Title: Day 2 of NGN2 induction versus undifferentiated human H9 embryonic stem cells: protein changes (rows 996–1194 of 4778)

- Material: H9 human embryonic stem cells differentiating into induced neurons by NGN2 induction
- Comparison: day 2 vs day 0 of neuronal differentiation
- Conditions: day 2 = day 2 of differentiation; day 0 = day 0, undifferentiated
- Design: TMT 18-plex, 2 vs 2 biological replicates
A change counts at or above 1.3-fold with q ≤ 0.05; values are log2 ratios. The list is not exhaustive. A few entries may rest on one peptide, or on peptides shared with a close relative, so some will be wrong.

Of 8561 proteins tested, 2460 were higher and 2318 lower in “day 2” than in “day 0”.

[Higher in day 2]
gene	description	log2_ratio	same_direction_in
LAMA1	Laminin subunit alpha-1	+1.5	2/2
CDH7	Cadherin-7	+1.5	2/2
CPQ	Carboxypeptidase Q	+1.4	2/2
LOXL1	Lysyl oxidase homolog 1	+1.4	2/2
MIPOL1	Mirror-image polydactyly gene 1 protein	+1.4	2/2
CRPPA	D-ribitol-5-phosphate cytidylyltransferase	+1.4	2/2
TMEM132C	Transmembrane protein 132C	+1.4	2/2
SMAD3	Mothers against decapentaplegic homolog 3	+1.4	2/2
PRIMPOL	DNA-directed primase/polymerase protein	+1.4	2/2
SLC49A4	Solute carrier family 49 member 4	+1.4	2/2
ADGRL3	Adhesion G protein-coupled receptor L3	+1.4	2/2
USP40	Ubiquitin carboxyl-terminal hydrolase 40	+1.4	2/2
UAP1	UDP-N-acetylhexosamine pyrophosphorylase	+1.4	2/2
FPGT	Fucose-1-phosphate guanylyltransferase	+1.4	2/2
EPM2A	Laforin	+1.4	2/2
PKP4	Plakophilin-4	+1.4	2/2
MYO5B	Unconventional myosin-Vb	+1.4	2/2
CLMN	Calmin	+1.4	2/2
KDELR1	ER lumen protein-retaining receptor 1	+1.4	2/2
CA3	Carbonic anhydrase 3	+1.4	2/2
CLGN	Calmegin	+1.4	2/2
LIX1L	LIX1-like protein	+1.4	2/2
ARSB	Arylsulfatase B	+1.4	2/2
SH3BGRL3	SH3 domain-binding glutamic acid-rich-like protein 3	+1.4	2/2
KIAA1191	Putative monooxygenase p33MONOX	+1.4	2/2
MRTFB	Myocardin-related transcription factor B	+1.4	2/2
DENND4A	C-myc promoter-binding protein	+1.4	2/2
SFXN3	Sideroflexin-3	+1.4	2/2
GSN	Gelsolin	+1.4	2/2
IDH2	Isocitrate dehydrogenase [NADP], mitochondrial	+1.4	2/2
PVALB	Parvalbumin alpha	+1.4	2/2
ULBP3	UL16-binding protein 3	+1.4	2/2
HSPA4L	Heat shock 70 kDa protein 4L	+1.4	2/2
HSD17B8	(3R)-3-hydroxyacyl-CoA dehydrogenase	+1.4	2/2
TRIM55	Tripartite motif-containing protein 55	+1.4	2/2
AGA	N(4)-(beta-N-acetylglucosaminyl)-L-asparaginase	+1.4	2/2
RNFT1	E3 ubiquitin-protein ligase RNFT1	+1.4	2/2
ARPIN	Arpin	+1.4	2/2
ZDHHC3	Palmitoyltransferase ZDHHC3	+1.4	2/2
OCC1	Overexpressed in colon carcinoma 1 protein	+1.4	2/2
CEP126	Centrosomal protein of 126 kDa	+1.4	2/2
SORBS1	Sorbin and SH3 domain-containing protein 1	+1.4	2/2
ENTPD4	Ectonucleoside triphosphate diphosphohydrolase 4	+1.4	2/2
SPECC1L	Cytospin-A	+1.4	2/2
RFK	Riboflavin kinase	+1.4	2/2
XKR6	XK-related protein 6	+1.4	2/2
SPARC	SPARC	+1.4	2/2
ABCA3	Phospholipid-transporting ATPase ABCA3	+1.4	2/2
TYK2	Non-receptor tyrosine-protein kinase TYK2	+1.4	2/2
COL6A1	Collagen alpha-1(VI) chain	+1.4	2/2
DAPK1	Death-associated protein kinase 1	+1.4	2/2
RFX2	DNA-binding protein RFX2	+1.4	2/2
VASH1	Tubulinyl-Tyr carboxypeptidase 1	+1.4	2/2
KLC3	Kinesin light chain 3	+1.4	2/2
CNNM4	Metal transporter CNNM4	+1.4	2/2
COL4A2	Collagen alpha-2(IV) chain	+1.4	2/2
AZI2	5-azacytidine-induced protein 2	+1.4	2/2
H1-10	Histone H1.10	+1.4	2/2
COL5A1	Collagen alpha-1(V) chain	+1.4	2/2
TMEM63C	Osmosensitive cation channel TMEM63C	+1.4	2/2
SIGMAR1	Sigma non-opioid intracellular receptor 1	+1.4	2/2
MOCS2	Molybdopterin synthase catalytic subunit	+1.4	2/2
PTPRE	Receptor-type tyrosine-protein phosphatase epsilon	+1.4	2/2
ERCC1	DNA excision repair protein ERCC-1	+1.4	2/2
WRNIP1	ATPase WRNIP1	+1.4	2/2
SIRT4	NAD-dependent protein lipoamidase sirtuin-4, mitochondrial	+1.4	2/2
RBM20	RNA-binding protein 20	+1.4	2/2
P2RX4	P2X purinoceptor 4	+1.4	2/2
CHCHD6	MICOS complex subunit MIC25	+1.4	2/2
IFFO2	Intermediate filament family orphan 2	+1.4	2/2
GALK1	Galactokinase	+1.4	2/2
FAM200B	Protein FAM200B	+1.4	2/2
ACTN1	Alpha-actinin-1	+1.4	2/2
TIGD2	Tigger transposable element-derived protein 2	+1.4	2/2
SCARB2	Lysosome membrane protein 2	+1.4	2/2
TMEM53	Transmembrane protein 53	+1.4	2/2
VPS37D	Vacuolar protein sorting-associated protein 37D	+1.4	2/2
PLXND1	Plexin-D1	+1.4	2/2
NES	Nestin	+1.4	2/2
HDAC6	Protein deacetylase HDAC6	+1.4	2/2
RETSAT	All-trans-retinol 13,14-reductase	+1.3	2/2
MEF2D	Myocyte-specific enhancer factor 2D	+1.3	2/2
SDHAF2	Succinate dehydrogenase assembly factor 2, mitochondrial	+1.3	2/2
THBS4	Thrombospondin-4	+1.3	2/2
CLN3	Battenin	+1.3	2/2
PARP6	Protein mono-ADP-ribosyltransferase PARP6	+1.3	2/2
SLC44A5	Choline transporter-like protein 5	+1.3	2/2
SYNE1	Nesprin-1	+1.3	2/2
FBXL7	F-box/LRR-repeat protein 7	+1.3	2/2
CCNDBP1	Cyclin-D1-binding protein 1	+1.3	2/2
PPP1R12B	Protein phosphatase 1 regulatory subunit 12B	+1.3	2/2
TMEM62	Transmembrane protein 62	+1.3	2/2
GRIA3	Glutamate receptor 3	+1.3	2/2
E2F7	Transcription factor E2F7	+1.3	2/2
KLHDC8A	Kelch domain-containing protein 8A	+1.3	2/2
CLCN4	H(+)/Cl(-) exchange transporter 4	+1.3	2/2
ACSS2	Acetyl-coenzyme A synthetase, cytoplasmic	+1.3	2/2
ACOX3	Peroxisomal acyl-coenzyme A oxidase 3	+1.3	2/2
CBX8	Chromobox protein homolog 8	+1.3	2/2

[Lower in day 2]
gene_name	protein	log2_ratio	same_direction_in
MAD2L2	Mitotic spindle assembly checkpoint protein MAD2B	-1.2	2/2
NLN	Neurolysin, mitochondrial	-1.2	2/2
MAGEA4	Melanoma-associated antigen 4	-1.2	2/2
RPF2	Ribosome production factor 2 homolog	-1.2	2/2
ISG15	Ubiquitin-like protein ISG15	-1.2	2/2
UBE2G1	Ubiquitin-conjugating enzyme E2 G1	-1.2	2/2
TYRO3	Tyrosine-protein kinase receptor TYRO3	-1.2	2/2
EHMT1	Histone-lysine N-methyltransferase EHMT1	-1.2	2/2
IMPA2	Inositol monophosphatase 2	-1.2	2/2
MARVELD3	MARVEL domain-containing protein 3	-1.2	2/2
SYT1	Synaptotagmin-1	-1.2	2/2
PTPRJ	Receptor-type tyrosine-protein phosphatase eta	-1.2	2/2
SLX9	Ribosome biogenesis protein SLX9 homolog	-1.2	2/2
SNAPC2	snRNA-activating protein complex subunit 2	-1.2	2/2
IPMK	Inositol polyphosphate multikinase	-1.2	2/2
APLP2	Amyloid beta precursor like protein 2	-1.2	2/2
UPF3B	Regulator of nonsense transcripts 3B	-1.2	2/2
MIIP	Migration and invasion-inhibitory protein	-1.2	2/2
MMP16	Matrix metalloproteinase-16	-1.2	2/2
FGFR1	Fibroblast growth factor receptor 1	-1.2	2/2
RPUSD2	Pseudouridylate synthase RPUSD2	-1.2	2/2
POLRMT	DNA-directed RNA polymerase, mitochondrial	-1.2	2/2
TRIM25	E3 ubiquitin/ISG15 ligase TRIM25	-1.2	2/2
MTARC1	Mitochondrial amidoxime-reducing component 1	-1.2	2/2
PRUNE2	Protein prune homolog 2	-1.2	2/2
HLTF	Helicase-like transcription factor	-1.2	2/2
VWA1	von Willebrand factor A domain-containing protein 1	-1.2	2/2
RRS1	Ribosome biogenesis regulatory protein homolog	-1.2	2/2
RSRC2	Arginine/serine-rich coiled-coil protein 2	-1.2	2/2
EIF2S3	Eukaryotic translation initiation factor 2 subunit 3	-1.2	2/2
PSMB8	Proteasome subunit beta type-8	-1.2	2/2
C1orf226	Uncharacterized protein C1orf226	-1.2	2/2
ALG13	UDP-N-acetylglucosamine transferase subunit ALG13	-1.2	2/2
PROCR	Endothelial protein C receptor	-1.2	2/2
NUS1	Dehydrodolichyl diphosphate synthase complex subunit NUS1	-1.1	2/2
THOC7	THO complex subunit 7	-1.1	2/2
MGAT5B	Alpha-1,6-mannosylglycoprotein 6-beta-N-acetylglucosaminyltransferase B	-1.1	2/2
FOXA3	Hepatocyte nuclear factor 3-gamma	-1.1	2/2
EPB41L4B	Band 4.1-like protein 4B	-1.1	2/2
R3HDM4	R3H domain-containing protein 4	-1.1	2/2
COL14A1	Collagen alpha-1(XIV) chain	-1.1	2/2
JAK1	Tyrosine-protein kinase JAK1	-1.1	2/2
STX6	Syntaxin-6	-1.1	2/2
TTF1	Transcription termination factor 1	-1.1	2/2
UTP6	U3 small nucleolar RNA-associated protein 6 homolog	-1.1	2/2
NRXN1	Neurexin-1	-1.1	2/2
SRSF11	Serine/arginine-rich splicing factor 11	-1.1	2/2
ZNF845	Zinc finger protein 845	-1.1	2/2
RCC1	Regulator of chromosome condensation	-1.1	2/2
PCDHB15	Protocadherin beta-15	-1.1	2/2
TAPBP	Tapasin	-1.1	2/2
ENTR1	Endosome-associated-trafficking regulator 1	-1.1	2/2
LTV1	Protein LTV1 homolog	-1.1	2/2
BRINP1	BMP/retinoic acid-inducible neural-specific protein 1	-1.1	2/2
SUPT16H	FACT complex subunit SPT16	-1.1	2/2
ZNF202	Zinc finger protein 202	-1.1	2/2
SNU13	NHP2-like protein 1	-1.1	2/2
NEU3	Sialidase-3	-1.1	2/2
NHERF2	Na(+)/H(+) exchange regulatory cofactor NHE-RF2	-1.1	2/2
DDX54	ATP-dependent RNA helicase DDX54	-1.1	2/2
PUS7	Pseudouridylate synthase 7 homolog	-1.1	2/2
ARHGAP19	Rho GTPase-activating protein 19	-1.1	2/2
MAP3K6	Mitogen-activated protein kinase kinase kinase 6	-1.1	2/2
CAVIN1	Caveolae-associated protein 1	-1.1	2/2
SFSWAP	Splicing factor, suppressor of white-apricot homolog	-1.1	2/2
ZMYND8	MYND-type zinc finger-containing chromatin reader ZMYND8	-1.1	2/2
BPTF	Nucleosome-remodeling factor subunit BPTF	-1.1	2/2
PWP1	Periodic tryptophan protein 1 homolog	-1.1	2/2
ARFIP1	Arfaptin-1	-1.1	2/2
PLEKHH1	Pleckstrin homology domain-containing family H member 1	-1.1	2/2
C1GALT1	Glycoprotein-N-acetylgalactosamine 3-beta-galactosyltransferase 1	-1.1	2/2
ZC3HAV1	Zinc finger CCCH-type antiviral protein 1	-1.1	2/2
RET	Proto-oncogene tyrosine-protein kinase receptor Ret	-1.1	2/2
CDC20	Cell division cycle protein 20 homolog	-1.1	2/2
STK36	Serine/threonine-protein kinase 36	-1.1	2/2
MTA3	Metastasis-associated protein MTA3	-1.1	2/2
LCP1	Plastin-2	-1.1	2/2
HMGCS1	Hydroxymethylglutaryl-CoA synthase, cytoplasmic	-1.1	2/2
PDE5A	cGMP-specific 3',5'-cyclic phosphodiesterase	-1.1	2/2
SRRM2	Serine/arginine repetitive matrix protein 2	-1.1	2/2
FAM83D	Protein FAM83D	-1.1	2/2
AP3B1	AP-3 complex subunit beta-1	-1.1	2/2
TPX2	Targeting protein for Xklp2	-1.1	2/2
ITGA2	Integrin alpha-2	-1.1	2/2
KLHDC4	Kelch domain-containing protein 4	-1.1	2/2
G2E3	G2/M phase-specific E3 ubiquitin-protein ligase	-1.1	2/2
PLBD1	Phospholipase B-like 1	-1.1	2/2
PAK1	Serine/threonine-protein kinase PAK 1	-1.1	2/2
DDX49	Probable ATP-dependent RNA helicase DDX49	-1.1	2/2
TOMM20	Mitochondrial import receptor subunit TOM20 homolog	-1.1	2/2
AKAP1	A-kinase anchor protein 1, mitochondrial	-1.1	2/2
POLR1C	DNA-directed RNA polymerases I and III subunit RPAC1	-1.1	2/2
KHDRBS1	KH domain-containing, RNA-binding, signal transduction-associated protein 1	-1.1	2/2
CDK7	Cyclin-dependent kinase 7	-1.1	2/2
AFAP1L2	Actin filament-associated protein 1-like 2	-1.1	2/2
WDR4	tRNA (guanine-N(7)-)-methyltransferase non-catalytic subunit WDR4	-1.1	2/2
CEP170B	Centrosomal protein of 170 kDa protein B	-1.1	2/2
CCNB1	G2/mitotic-specific cyclin-B1	-1.1	2/2
PWWP2A	PWWP domain-containing protein 2A	-1.1	2/2
DDX41	Probable ATP-dependent RNA helicase DDX41	-1.1	2/2